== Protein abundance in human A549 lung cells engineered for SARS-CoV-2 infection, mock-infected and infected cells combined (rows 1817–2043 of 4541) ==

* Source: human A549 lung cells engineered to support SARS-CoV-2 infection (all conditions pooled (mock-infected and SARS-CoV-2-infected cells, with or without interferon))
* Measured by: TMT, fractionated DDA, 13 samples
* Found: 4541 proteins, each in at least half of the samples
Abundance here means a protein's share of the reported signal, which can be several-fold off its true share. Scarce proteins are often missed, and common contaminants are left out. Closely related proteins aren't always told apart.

1817. PUS7 (Pseudouridylate synthase 7 homolog)  94 ppm
1818. MRPS31 (Small ribosomal subunit protein mS31)  93 ppm
1819. STXBP3 (Syntaxin-binding protein 3)  93 ppm
1820. CLMN (Calmin)  93 ppm
1821. PNO1 (RNA-binding protein PNO1)  93 ppm
1822. SREK1 (Splicing regulatory glutamine/lysine-rich protein 1)  93 ppm
1823. URI1 (Unconventional prefoldin RPB5 interactor 1)  93 ppm
1824. COPS3 (COP9 signalosome complex subunit 3)  93 ppm
1825. ARL8B/ARL8A (ADP-ribosylation factor-like protein 8B)  93 ppm
1826. CAVIN2 (Caveolae-associated protein 2)  93 ppm
1827. WNK1 (Serine/threonine-protein kinase WNK1)  93 ppm
1828. ZRANB2 (Zinc finger Ran-binding domain-containing protein 2)  93 ppm
1829. UBAP2 (Ubiquitin-associated protein 2)  93 ppm
1830. YBX3 (Y-box-binding protein 3)  93 ppm
1831. NT5C3A (Cytosolic 5'-nucleotidase 3A)  92 ppm
1832. GTF2F1 (General transcription factor IIF subunit 1)  92 ppm
1833. TAGLN (Transgelin)  92 ppm
1834. TEX264 (Testis-expressed protein 264)  92 ppm
1835. POLR1A (DNA-directed RNA polymerase I subunit RPA1)  92 ppm
1836. UTP4 (U3 small nucleolar RNA-associated protein 4 homolog)  92 ppm
1837. EXOC8 (Exocyst complex component 8)  92 ppm
1838. DDX39A (ATP-dependent RNA helicase DDX39A)  92 ppm
1839. PDCD6 (Programmed cell death protein 6)  92 ppm
1840. KIFC3 (Kinesin-like protein KIFC3)  92 ppm
1841. RPE (Ribulose-phosphate 3-epimerase)  92 ppm
1842. LIN7C/LIN7A (Protein lin-7 homolog C)  92 ppm
1843. VPS13C (Intermembrane lipid transfer protein VPS13C)  92 ppm
1844. AP1G1 (AP-1 complex subunit gamma-1)  92 ppm
1845. SLC25A11 (Mitochondrial 2-oxoglutarate/malate carrier protein)  92 ppm
1846. CCDC86 (Coiled-coil domain-containing protein 86)  91 ppm
1847. CBFB (Core-binding factor subunit beta)  91 ppm
1848. PGM3 (Phosphoacetylglucosamine mutase)  91 ppm
1849. ATXN2 (Ataxin-2)  91 ppm
1850. IMPDH1 (Inosine-5'-monophosphate dehydrogenase 1)  91 ppm
1851. NUP205 (Nuclear pore complex protein Nup205)  91 ppm
1852. TIMM50 (Mitochondrial import inner membrane translocase subunit TIM50)  91 ppm
1853. HGH1 (Protein HGH1 homolog)  91 ppm
1854. FTH1 (Ferritin heavy chain)  91 ppm
1855. TOLLIP (Toll-interacting protein)  90 ppm
1856. LRRFIP2 (Leucine-rich repeat flightless-interacting protein 2)  90 ppm
1857. CSTF2 (Cleavage stimulation factor subunit 2)  90 ppm
1858. SNRPE (Small nuclear ribonucleoprotein E)  90 ppm
1859. THOC6 (THO complex subunit 6)  90 ppm
1860. CLASP2 (CLIP-associating protein 2)  90 ppm
1861. PES1 (Pescadillo homolog)  90 ppm
1862. SEPHS1 (Selenide, water dikinase 1)  90 ppm
1863. SLC4A7 (Sodium bicarbonate cotransporter 3)  90 ppm
1864. MRPL24 (Large ribosomal subunit protein uL24m)  90 ppm
1865. COX6C (Cytochrome c oxidase subunit 6C)  90 ppm
1866. TECR (Very-long-chain enoyl-CoA reductase)  90 ppm
1867. MYO6 (Unconventional myosin-VI)  90 ppm
1868. BID (BH3-interacting domain death agonist)  90 ppm
1869. FHL1 (Four and a half LIM domains protein 1)  90 ppm
1870. F11R (Junctional adhesion molecule A)  90 ppm
1871. CTNNBL1 (Beta-catenin-like protein 1)  90 ppm
1872. MRPL49 (Large ribosomal subunit protein mL49)  90 ppm
1873. HTATSF1 (17S U2 SnRNP complex component HTATSF1)  89 ppm
1874. CCDC12 (Coiled-coil domain-containing protein 12)  89 ppm
1875. POLR2E (DNA-directed RNA polymerases I, II, and III subunit RPABC1)  89 ppm
1876. HYPK (Huntingtin-interacting protein K)  89 ppm
1877. RPA2 (Replication protein A 32 kDa subunit)  89 ppm
1878. UQCRH/UQCRHL (Cytochrome b-c1 complex subunit 6, mitochondrial)  89 ppm
1879. EPN1 (Epsin-1)  89 ppm
1880. RAB3GAP1 (Rab3 GTPase-activating protein catalytic subunit)  89 ppm
1881. CSTF1 (Cleavage stimulation factor subunit 1)  89 ppm
1882. PTK2 (Focal adhesion kinase 1)  89 ppm
1883. MRPS34 (Small ribosomal subunit protein mS34)  88 ppm
1884. ARFGAP3 (ADP-ribosylation factor GTPase-activating protein 3)  88 ppm
1885. NDUFA2 (NADH dehydrogenase [ubiquinone] 1 alpha subcomplex subunit 2)  88 ppm
1886. PAPOLA (Poly(A) polymerase alpha)  88 ppm
1887. RPL37 (Large ribosomal subunit protein eL37)  88 ppm
1888. GNE (Bifunctional UDP-N-acetylglucosamine 2-epimerase/N-acetylmannosamine kinase)  88 ppm
1889. NRDC (Nardilysin)  88 ppm
1890. TBC1D13 (TBC1 domain family member 13)  88 ppm
1891. ACBD5 (Acyl-CoA-binding domain-containing protein 5)  88 ppm
1892. FAM83H (Protein FAM83H)  88 ppm
1893. THOC2 (THO complex subunit 2)  87 ppm
1894. RAB11FIP1 (Rab11 family-interacting protein 1)  87 ppm
1895. DTX3L (E3 ubiquitin-protein ligase DTX3L)  87 ppm
1896. TTLL12 (Tubulin--tyrosine ligase-like protein 12)  87 ppm
1897. PPP2R5D (Serine/threonine-protein phosphatase 2A 56 kDa regulatory subunit delta isoform)  87 ppm
1898. AKT1S1 (Proline-rich AKT1 substrate 1)  87 ppm
1899. GTF2E2 (Transcription initiation factor IIE subunit beta)  87 ppm
1900. RRP15 (RRP15-like protein)  87 ppm
1901. CMAS (N-acylneuraminate cytidylyltransferase)  87 ppm
1902. PRORP (Mitochondrial ribonuclease P catalytic subunit)  87 ppm
1903. PPP1R8 (Nuclear inhibitor of protein phosphatase 1)  87 ppm
1904. DHRS7 (Dehydrogenase/reductase SDR family member 7)  87 ppm
1905. PKN1 (Serine/threonine-protein kinase N1)  87 ppm
1906. DNAJC10 (DnaJ homolog subfamily C member 10)  87 ppm
1907. NEMF (Ribosome quality control complex subunit NEMF)  87 ppm
1908. ELP1 (Elongator complex protein 1)  86 ppm
1909. DFFA (DNA fragmentation factor subunit alpha)  86 ppm
1910. GMPPB (Mannose-1-phosphate guanylyltransferase catalytic subunit beta)  86 ppm
1911. WASF2 (Actin-binding protein WASF2)  86 ppm
1912. NIPSNAP2 (Protein NipSnap homolog 2)  86 ppm
1913. ACYP1 (Acylphosphatase-1)  86 ppm
1914. RIF1 (Telomere-associated protein RIF1)  86 ppm
1915. LACTB (Serine beta-lactamase-like protein LACTB, mitochondrial)  85 ppm
1916. GBE1 (1,4-alpha-glucan-branching enzyme)  85 ppm
1917. EPS8 (Epidermal growth factor receptor kinase substrate 8)  85 ppm
1918. RPS28 (Small ribosomal subunit protein eS28)  85 ppm
1919. HAGH (Hydroxyacylglutathione hydrolase, mitochondrial)  85 ppm
1920. STOM (Stomatin)  85 ppm
1921. DDX50 (ATP-dependent RNA helicase DDX50)  85 ppm
1922. TRIR (Telomerase RNA component interacting RNase)  85 ppm
1923. SMCHD1 (Structural maintenance of chromosomes flexible hinge domain-containing protein 1)  85 ppm
1924. AFG3L2 (Mitochondrial inner membrane m-AAA protease component AFG3L2)  85 ppm
1925. FKBP8 (Peptidyl-prolyl cis-trans isomerase FKBP8)  85 ppm
1926. STRN (Striatin)  85 ppm
1927. LSM12 (Protein LSM12)  85 ppm
1928. NUP107 (Nuclear pore complex protein Nup107)  84 ppm
1929. DCTN3 (Dynactin subunit 3)  84 ppm
1930. MAGT1 (Dolichyl-diphosphooligosaccharide--protein glycosyltransferase subunit MAGT1)  84 ppm
1931. ADD1 (Alpha-adducin)  84 ppm
1932. SEC62 (Translocation protein SEC62)  84 ppm
1933. CRNKL1 (Crooked neck-like protein 1)  84 ppm
1934. UBE2D2 (Ubiquitin-conjugating enzyme E2 D2)  84 ppm
1935. PREP (Prolyl endopeptidase)  84 ppm
1936. ARHGEF7 (Rho guanine nucleotide exchange factor 7)  84 ppm
1937. ATP6V1C1 (V-type proton ATPase subunit C 1)  84 ppm
1938. RBM34 (RNA-binding protein 34)  84 ppm
1939. CEMIP2 (Cell surface hyaluronidase CEMIP2)  84 ppm
1940. RFC3 (Replication factor C subunit 3)  84 ppm
1941. SSNA1 (Microtubule nucleation factor SSNA1)  84 ppm
1942. IMP3 (U3 small nucleolar ribonucleoprotein protein IMP3)  84 ppm
1943. PNPO (Pyridoxine-5'-phosphate oxidase)  83 ppm
1944. PDCL3 (Phosducin-like protein 3)  83 ppm
1945. RBBP4 (Histone-binding protein RBBP4)  83 ppm
1946. PSMF1 (Proteasome inhibitor PI31 subunit)  83 ppm
1947. RBM7 (RNA-binding protein 7)  83 ppm
1948. AHCTF1 (Protein ELYS)  83 ppm
1949. MRPL43 (Large ribosomal subunit protein mL43)  83 ppm
1950. STK39 (STE20/SPS1-related proline-alanine-rich protein kinase)  83 ppm
1951. MRPL9 (Large ribosomal subunit protein bL9m)  83 ppm
1952. NMI (N-myc-interactor)  83 ppm
1953. TBL2 (Transducin beta-like protein 2)  83 ppm
1954. CD109 (CD109 antigen)  83 ppm
1955. DPM1 (Dolichol-phosphate mannosyltransferase subunit 1)  82 ppm
1956. ECI1 (Enoyl-CoA delta isomerase 1, mitochondrial)  82 ppm
1957. IDH3G (Isocitrate dehydrogenase [NAD] subunit gamma, mitochondrial)  82 ppm
1958. NOL7 (U3 small nucleolar RNA-associated protein NOL7)  82 ppm
1959. IRF2BPL (Probable E3 ubiquitin-protein ligase IRF2BPL)  82 ppm
1960. RHOC (Rho-related GTP-binding protein RhoC)  82 ppm
1961. SLC4A2 (Anion exchange protein 2)  82 ppm
1962. UBLCP1 (Ubiquitin-like domain-containing CTD phosphatase 1)  82 ppm
1963. MRPL19 (Large ribosomal subunit protein bL19m)  82 ppm
1964. GGT1/GGT3P/GGT2P (Glutathione hydrolase 1 proenzyme)  82 ppm
1965. PYCARD (Apoptosis-associated speck-like protein containing a CARD)  81 ppm
1966. CIAO1 (Probable cytosolic iron-sulfur protein assembly protein CIAO1)  81 ppm
1967. POLD3 (DNA polymerase delta subunit 3)  81 ppm
1968. EXOSC3 (Exosome complex component RRP40)  81 ppm
1969. CD47 (Leukocyte surface antigen CD47)  81 ppm
1970. EIF2D (Eukaryotic translation initiation factor 2D)  81 ppm
1971. STMN2 (Stathmin-2)  81 ppm
1972. PDE12 (2',5'-phosphodiesterase 12)  81 ppm
1973. MLEC (Malectin)  81 ppm
1974. ILVBL (2-hydroxyacyl-CoA lyase 2)  81 ppm
1975. CLPB (Mitochondrial disaggregase)  81 ppm
1976. ATL2 (Atlastin-2)  81 ppm
1977. XRCC1 (DNA repair protein XRCC1)  81 ppm
1978. RRP1 (Ribosomal RNA processing protein 1 homolog A)  81 ppm
1979. AKR7A2 (Aflatoxin B1 aldehyde reductase member 2)  81 ppm
1980. EIF2B1 (Translation initiation factor eIF2B subunit alpha)  81 ppm
1981. PDS5B (Sister chromatid cohesion protein PDS5 homolog B)  81 ppm
1982. NOL10 (Nucleolar protein 10)  81 ppm
1983. TGFB1I1 (Transforming growth factor beta-1-induced transcript 1 protein)  81 ppm
1984. SH3BGRL3 (SH3 domain-binding glutamic acid-rich-like protein 3)  80 ppm
1985. SUMO1 (Small ubiquitin-related modifier 1)  80 ppm
1986. NOL11 (Nucleolar protein 11)  80 ppm
1987. CHMP1A (Charged multivesicular body protein 1a)  80 ppm
1988. CUL3 (Cullin-3)  80 ppm
1989. TJP2 (Tight junction protein 2)  80 ppm
1990. WASHC3 (WASH complex subunit 3)  80 ppm
1991. BICD2 (Protein bicaudal D homolog 2)  80 ppm
1992. SSR4 (Translocon-associated protein subunit delta)  80 ppm
1993. ARHGAP17 (Rho GTPase-activating protein 17)  80 ppm
1994. VRK1 (Serine/threonine-protein kinase VRK1)  80 ppm
1995. PMPCA (Mitochondrial-processing peptidase subunit alpha)  80 ppm
1996. AFAP1L2 (Actin filament-associated protein 1-like 2)  80 ppm
1997. TSEN34 (tRNA-splicing endonuclease subunit Sen34)  80 ppm
1998. PCYOX1 (Prenylcysteine oxidase 1)  80 ppm
1999. UBE2K (Ubiquitin-conjugating enzyme E2 K)  80 ppm
2000. HPGD (15-hydroxyprostaglandin dehydrogenase [NAD(+)])  79 ppm
2001. NDUFB9 (NADH dehydrogenase [ubiquinone] 1 beta subcomplex subunit 9)  79 ppm
2002. STAMBP (STAM-binding protein)  79 ppm
2003. POLDIP3 (Polymerase delta-interacting protein 3)  79 ppm
2004. ARID1A (AT-rich interactive domain-containing protein 1A)  79 ppm
2005. COA6 (Cytochrome c oxidase assembly factor 6 homolog)  79 ppm
2006. NOC3L (Nucleolar complex protein 3 homolog)  79 ppm
2007. TBCD (Tubulin-specific chaperone D)  79 ppm
2008. ABHD12 (Lysophosphatidylserine lipase ABHD12)  79 ppm
2009. CORO7 (Coronin-7)  79 ppm
2010. BYSL (Bystin)  79 ppm
2011. UBL4A (Ubiquitin-like protein 4A)  79 ppm
2012. RPP30 (Ribonuclease P protein subunit p30)  79 ppm
2013. MRPL53 (Large ribosomal subunit protein mL53)  79 ppm
2014. GALE (UDP-glucose 4-epimerase)  78 ppm
2015. TSNAX (Translin-associated protein X)  78 ppm
2016. FAHD1 (Oxaloacetate tautomerase FAHD1, mitochondrial)  78 ppm
2017. SF3B4 (Splicing factor 3B subunit 4)  78 ppm
2018. NDUFS8 (NADH dehydrogenase [ubiquinone] iron-sulfur protein 8, mitochondrial)  78 ppm
2019. FAU (Ubiquitin-like FUBI-ribosomal protein eS30 fusion protein)  78 ppm
2020. ARIH1 (E3 ubiquitin-protein ligase ARIH1)  78 ppm
2021. BROX (BRO1 domain-containing protein BROX)  78 ppm
2022. ATP5ME (ATP synthase F(0) complex subunit e, mitochondrial)  78 ppm
2023. IFT27 (Intraflagellar transport protein 27 homolog)  78 ppm
2024. METTL3 (N(6)-adenosine-methyltransferase catalytic subunit METTL3)  78 ppm
2025. RAB10 (Ras-related protein Rab-10)  78 ppm
2026. COX7C (Cytochrome c oxidase subunit 7C, mitochondrial)  78 ppm
2027. ECE1 (Endothelin-converting enzyme 1)  78 ppm
2028. HCCS (Holocytochrome c-type synthase)  78 ppm
2029. LLPH (Protein LLP homolog)  78 ppm
2030. LMAN2 (Vesicular integral-membrane protein VIP36)  78 ppm
2031. RMDN1 (Regulator of microtubule dynamics protein 1)  78 ppm
2032. CA12 (Carbonic anhydrase 12)  78 ppm
2033. GTF2F2 (General transcription factor IIF subunit 2)  78 ppm
2034. SCAF11 (Protein SCAF11)  77 ppm
2035. VPS33B (Vacuolar protein sorting-associated protein 33B)  77 ppm
2036. ISG15 (Ubiquitin-like protein ISG15)  77 ppm
2037. UBXN1 (UBX domain-containing protein 1)  77 ppm
2038. NUP210 (Nuclear pore membrane glycoprotein 210)  77 ppm
2039. PEF1 (Peflin)  77 ppm
2040. NUBP2 (Cytosolic Fe-S cluster assembly factor NUBP2)  77 ppm
2041. WDR44 (WD repeat-containing protein 44)  77 ppm
2042. M (Membrane protein) from Severe acute respiratory syndrome coronavirus 2  77 ppm
2043. NUP133 (Nuclear pore complex protein Nup133)  76 ppm